**EIF2AK3, Protein kinase domain-containing protein in Gallus gallus**

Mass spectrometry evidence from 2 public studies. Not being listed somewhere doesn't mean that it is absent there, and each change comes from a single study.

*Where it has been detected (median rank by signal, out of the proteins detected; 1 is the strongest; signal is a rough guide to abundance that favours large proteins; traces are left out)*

- DT40 cells — rank 4200 of 6100 (1 study)

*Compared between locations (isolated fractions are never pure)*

- migrasomes (collagen) vs cell body — Gallus gallus embryo cells — 2-fold higher (n=3)
- migrasomes (trypsin) vs cell body — Gallus gallus embryo cells — 1.9-fold higher (n=2)